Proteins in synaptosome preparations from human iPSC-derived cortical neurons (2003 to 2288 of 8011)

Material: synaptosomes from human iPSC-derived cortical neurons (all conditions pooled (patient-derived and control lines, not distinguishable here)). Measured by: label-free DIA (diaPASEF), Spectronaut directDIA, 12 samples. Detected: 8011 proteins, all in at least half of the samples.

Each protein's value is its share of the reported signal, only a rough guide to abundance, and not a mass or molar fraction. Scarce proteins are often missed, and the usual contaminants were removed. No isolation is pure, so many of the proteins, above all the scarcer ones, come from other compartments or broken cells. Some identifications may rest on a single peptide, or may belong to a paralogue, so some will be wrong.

symbol	amount (ppm)	seen in	annotated in
IRF2BPL	100	12/12	nucleus
EFHD2	100	12/12	membrane raft
SELENOT	100	12/12	endoplasmic reticulum
ARGLU1	100	12/12	nucleus and chromosome
SUMF2	100	12/12	endoplasmic reticulum
CADPS	100	12/12	synapse and cytoplasmic vesicle
TRIM3	100	12/12	cytoplasm and early endosome
SPRYD4	100	12/12	
NEBL	100	12/12	cytoplasm
KIF21B	100	12/12	cytoplasm and cytoskeleton
SMPD3	100	12/12	Golgi and cell membrane
BLVRB	100	12/12	cytoplasm
VCPIP1	100	12/12	nucleus and cytoplasm
GSTK1	100	12/12	peroxisome
GRK5	100	12/12	cytoplasm and nucleus
MYDGF	100	12/12	secreted and endoplasmic reticulum
AGRN	100	12/12	secreted and extracellular space
PIN4	99	12/12	nucleus and nucleolus
ABCB7	99	11/12	mitochondrion
SUGP2	99	12/12	nucleus
IDH3G	99	12/12	mitochondrion
ATOX1	99	12/12	
VPS25	99	12/12	cytoplasm and endosome membrane
ANP32B	99	12/12	nucleus and cytoplasm
AASDHPPT	99	12/12	cytoplasm and cytosol
TANC1	99	12/12	postsynaptic density
EXOC1	99	12/12	midbody and midbody ring
RBMXL1	99	12/12	nucleus
GET4	99	12/12	cytoplasm and cytosol
SF3B6	99	12/12	nucleus
GADD45GIP1	99	12/12	mitochondrion and nucleus
CDV3	99	12/12	cytoplasm
MVD	99	12/12	cytoplasm
ERLIN1	98	12/12	endoplasmic reticulum
RBM42	98	12/12	nucleus and cytoplasm
CTTNBP2NL	98	12/12	cell projection and lamellipodium
KARS1	98	12/12	cytoplasm and cytosol
LSM4	98	12/12	nucleus
SEPHS1	98	12/12	cell membrane and nucleus
GLA	98	10/12	lysosome
CEPT1	98	9/12	endoplasmic reticulum and nucleus
LGALS3BP	98	12/12	secreted and extracellular space
JUP	98	12/12	cell junction and adherens junction
NCDN	98	12/12	cytoplasm and cytosol
PPM1E	98	12/12	nucleus and cytoplasm
EIF4G3	98	12/12	
IFT27	98	12/12	cell projection and cilium
MYL6	97	12/12	
TGOLN2	97	12/12	cell membrane and Golgi
ZC3H15	97	12/12	cytoplasm and nucleus
TMX4	97	12/12	nucleus and endoplasmic reticulum
EGLN1	97	12/12	cytoplasm and nucleus
ELMOD2	97	12/12	
DNAJB4	97	12/12	cytoplasm and cell membrane
TOMM5	97	9/12	mitochondrion
CEP41	97	12/12	cytoplasm and cytoskeleton
CLTA	97	12/12	cytoplasmic vesicle membrane and membrane
UQCRQ	97	9/12	mitochondrion
SLC25A25	97	9/12	mitochondrion
DERPC	97	12/12	nucleus
FGFBP3	97	12/12	secreted
MFGE8	97	12/12	membrane and secreted
MCU	97	11/12	mitochondrion
AARS2	97	12/12	mitochondrion
PDPR	97	12/12	mitochondrion
FLOT2	97	12/12	cell membrane and membrane
NRXN2	97	12/12	presynaptic cell membrane
TTLL12	97	12/12	cytoplasm and midbody
RAB33B	97	12/12	Golgi and preautophagosomal structure membrane
PPOX	97	12/12	mitochondrion
ARRDC3	97	10/12	cytoplasm and cell membrane
MEST	97	11/12	endoplasmic reticulum
PLEKHA5	96	12/12	cytoplasm
HOMER3	96	12/12	cytoplasm and postsynaptic density
NOTCH2	96	12/12	cell membrane and nucleus
IRF2BP2	96	12/12	cytoplasm and nucleus
OCIAD1	96	11/12	endosome
WDR20	96	12/12	cytoplasm and nucleus
TSPO	96	12/12	mitochondrion
SEC13	96	12/12	cytoplasmic vesicle and copii-coated vesicle membrane
RBBP9	96	12/12	
GRK2	96	12/12	cytoplasm and cell membrane
KIF3A	96	12/12	cytoplasm and cytoskeleton
EHD3	95	12/12	recycling endosome membrane and cell membrane
CARMIL2	95	12/12	cytoplasm and cytoskeleton
NFIB	95	12/12	nucleus
AK4	95	12/12	mitochondrion
WDR5	95	12/12	nucleus
DERL1	95	12/12	endoplasmic reticulum
SLC1A2	95	12/12	cell membrane
EIF3K	95	12/12	nucleus and cytoplasm
TP53BP1	95	12/12	nucleus and chromosome
HEXA	95	12/12	lysosome
MAP1LC3A	95	12/12	cytoplasmic vesicle and autophagosome membrane
CCDC43	95	12/12	
NDUFV2	95	12/12	mitochondrion
ACTL6A	95	12/12	nucleus
KYAT3	95	12/12	
MRC2	95	12/12	membrane
CEND1	95	12/12	membrane
XKR7	95	12/12	cell membrane
NUMBL	95	12/12	cytoplasm
RAB3GAP1	94	12/12	cytoplasm and endoplasmic reticulum
RRAGB	94	12/12	cytoplasm and lysosome
LRRC57	94	12/12	membrane
PPFIA3	94	12/12	cytoplasm and cytoplasmic vesicle
AGO1	94	12/12	cytoplasm and p-body
CROT	94	11/12	peroxisome
MRPL38	94	12/12	mitochondrion
TPPP3	94	12/12	cytoplasm and cytoskeleton
STXBP3	94	12/12	cytoplasm and cytosol
TMA7	94	12/12	
FIP1L1	94	12/12	nucleus
MCCC2	94	12/12	mitochondrion
FIBP	94	12/12	nucleus and endomembrane system
RRAGC	94	12/12	cytoplasm and nucleus
NLGN2	94	12/12	cell membrane and postsynaptic cell membrane
PTPN23	94	12/12	nucleus and cytoplasm
SLC25A1	94	12/12	mitochondrion
PTPN9	93	12/12	cytoplasm
SESTD1	93	12/12	
NUDT11	93	11/12	cytoplasm
KIF1A	93	12/12	cytoplasm and cytoskeleton
ARHGEF6	93	12/12	cell projection and lamellipodium
SLC1A4	93	12/12	membrane and melanosome
TRIP13	93	12/12	
NCK2	93	12/12	cytoplasm and endoplasmic reticulum
VASP	93	12/12	cytoplasm and cytoskeleton
ATL2	93	12/12	endoplasmic reticulum
MCRIP1	93	12/12	nucleus and cytoplasm
CYB5B	93	12/12	mitochondrion
C11orf68	93	12/12	
ABHD16A	93	12/12	membrane
KDSR	93	11/12	endoplasmic reticulum
MRPL43	93	12/12	mitochondrion
GTF2F1	93	12/12	nucleus
EXOC7	93	12/12	cytoplasm and cytosol
EIF2S1	93	12/12	cytoplasm and stress granule
TUSC3	93	11/12	endoplasmic reticulum
SNX6	93	12/12	early endosome and early endosome membrane
ATPAF1	93	12/12	mitochondrion
VTA1	93	12/12	cytoplasm and endosome membrane
CDC42BPB	93	12/12	cytoplasm and cell membrane
PPM1B	93	12/12	cytoplasm and cytosol
CNRIP1	93	12/12	
FAM76B	92	11/12	nucleus
SURF4	92	12/12	endoplasmic reticulum and Golgi
XPOT	92	12/12	nucleus and cytoplasm
PSME1	92	12/12	
GLS	92	12/12	mitochondrion and cytoplasm
ABCE1	92	12/12	cytoplasm and mitochondrion
AMPD2	92	12/12	
CCDC9	92	12/12	
DCAF7	92	12/12	cytoplasm and nucleus
SCAI	92	12/12	membrane and nucleus
H2AZ1/H2AZ2	92	12/12	nucleus and chromosome
ANO8	92	12/12	cell membrane
GABARAPL1	92	11/12	cytoplasmic vesicle and autophagosome
ADD3	92	12/12	cytoplasm and cytoskeleton
CRK	92	12/12	cytoplasm and cell membrane
CAMSAP3	92	12/12	cytoplasm and cytoskeleton
SSR1	92	11/12	endoplasmic reticulum
SRCIN1	92	12/12	cytoplasm and cytoskeleton
NEDD8	92	12/12	nucleus
MAL2	92	10/12	cell membrane and apical cell membrane
ALYREF	92	12/12	nucleus and cytoplasm
PPFIA2	91	12/12	cytoplasm and cell surface
NUCKS1	91	12/12	nucleus and chromosome
SLC25A12	91	12/12	mitochondrion
TTC9C	91	10/12	
STT3A	91	12/12	endoplasmic reticulum
PRRT2	91	12/12	cell membrane and presynaptic cell membrane
GYS1	91	12/12	
SUGT1	91	12/12	cytoplasm and nucleus
BRF1	91	12/12	nucleus
SAR1A	91	12/12	endoplasmic reticulum and Golgi
NDUFA7	91	12/12	mitochondrion
GNPDA1	91	12/12	cytoplasm
RBM10	91	12/12	nucleus
CAMSAP2	91	12/12	cytoplasm and cytoskeleton
CALD1	91	12/12	cytoplasm and cytoskeleton
DCTN6	91	12/12	cytoplasm and cytoskeleton
FTSJ1	91	12/12	cytoplasm and nucleus
GAR1	91	12/12	nucleus and nucleolus
LMBRD2	91	12/12	cell membrane
TCOF1	91	12/12	nucleus and nucleolus
TMEM43	91	12/12	endoplasmic reticulum and nucleus
WDFY1	91	12/12	early endosome
GNG5	91	12/12	cell membrane
NDUFC2	91	9/12	mitochondrion
RBM25	90	12/12	nucleus and cytoplasm
IPO7	90	12/12	cytoplasm and nucleus
SNRPF	90	12/12	cytoplasm and cytosol
EIF5A	90	12/12	cytoplasm and nucleus
STAMBP	90	12/12	nucleus and membrane
ELAVL2	90	12/12	
ACADSB	90	12/12	mitochondrion
LACTB	90	12/12	mitochondrion
GOLM1	90	12/12	Golgi
AKAP12	90	12/12	cytoplasm and cell cortex
RAB6C	90	12/12	nucleus and cytoplasm
PPP1R7	90	12/12	nucleus
TM7SF3	90	11/12	cell membrane
DHX30	90	12/12	cytoplasm and mitochondrion
RTN4R	90	12/12	cell membrane and membrane raft
TFG	90	12/12	endoplasmic reticulum
SCO1	90	10/12	mitochondrion
PRDX4	90	12/12	cytoplasm and endoplasmic reticulum
GFPT1	90	12/12	
UGDH	90	12/12	
PPP2R2D	90	12/12	cytoplasm
OGA	89	12/12	nucleus and cytoplasm
TBCE	89	12/12	cytoplasm and cytoskeleton
MMAB	89	12/12	mitochondrion
LIMCH1	89	12/12	cytoplasm and cytoskeleton
NLN	89	12/12	mitochondrion and cytoplasm
NCK1	89	12/12	cytoplasm and endoplasmic reticulum
MID1	89	12/12	cytoplasm and cytoskeleton
BORCS6	89	12/12	lysosome
NME3	89	12/12	mitochondrion and cytoplasm
HACL1	89	12/12	peroxisome
FAM171B	89	12/12	cytoplasmic granule and membrane
ROBO1	89	12/12	cell membrane and cell projection
MRPL11	89	12/12	mitochondrion
PSMD9	89	12/12	
RPL32	89	12/12	cytoplasm
SMARCE1	89	12/12	nucleus
DNAJC5	89	11/12	cytoplasm and cytosol
BZW2	89	12/12	cytoplasm
ACAA1	89	12/12	peroxisome
TMEM30A	89	12/12	membrane and cell membrane
DST	89	12/12	cytoplasm and cytoskeleton
GLTP	89	12/12	cytoplasm
NUP93	89	12/12	nucleus and nuclear pore complex
HNRNPUL1	89	12/12	nucleus
GSPT1	89	12/12	
DMXL2	88	12/12	cytoplasmic vesicle and secretory vesicle
PITPNB	88	12/12	Golgi and endoplasmic reticulum
FMNL2	88	12/12	cytoplasm
EPHB2	88	12/12	cell membrane and cell projection
CTTNBP2	88	12/12	cytoplasm and cell cortex
ABLIM2	88	12/12	cytoplasm
DAP3	88	12/12	mitochondrion
CAMK4	88	12/12	cytoplasm and nucleus
GLDC	88	12/12	mitochondrion
MRPS23	88	12/12	mitochondrion
TUBA4A	88	10/12	cytoplasm and cytoskeleton
IARS1	88	12/12	cytoplasm and cytosol
FZD7	88	9/12	cell membrane and endosome membrane
NPC2	88	12/12	secreted and endoplasmic reticulum
AARSD1	88	12/12	cytoplasm
EMC7	88	11/12	endoplasmic reticulum
FUT8	88	11/12	Golgi
EMC6	88	10/12	endoplasmic reticulum
MBLAC2	88	12/12	endoplasmic reticulum and cell membrane
USP9Y	88	12/12	
EPM2AIP1	87	12/12	endoplasmic reticulum
HSPA13	87	12/12	microsome and endoplasmic reticulum
THNSL1	87	12/12	
EIF3I	87	12/12	cytoplasm
SERINC1	87	12/12	endoplasmic reticulum
TTYH1	87	12/12	cell membrane
MPC1	87	9/12	mitochondrion
PSME3	87	12/12	nucleus and cytoplasm
SPAG7	87	12/12	nucleus
SWAP70	87	12/12	cytoplasm and cell membrane
TBRG4	87	10/12	mitochondrion
BRSK2	87	12/12	cytoplasm and cytoskeleton
SNX4	87	12/12	early endosome membrane
TKFC	87	12/12	
NHP2	87	12/12	nucleus and nucleolus
CEP170B	87	12/12	cytoplasm and cytoskeleton
PLXNA4	87	12/12	cell membrane
PRPSAP1	87	12/12	
LCLAT1	87	12/12	endoplasmic reticulum
TMEM109	86	12/12	nucleus and endoplasmic reticulum
TOP1	86	12/12	nucleus and nucleolus
SCAF4	86	12/12	nucleus
GABARAP	86	9/12	cytoplasmic vesicle and autophagosome membrane
PEF1	86	12/12	cytoplasm and endoplasmic reticulum
GRIPAP1	86	12/12	early endosome membrane and recycling endosome membrane
SELENOW	86	12/12	cytoplasm
SNX27	86	12/12	early endosome membrane and cytoplasm
NIT1	86	12/12	mitochondrion and cytoplasm
ARL2	86	12/12	mitochondrion and cytoplasm
AGAP1	86	12/12	cytoplasm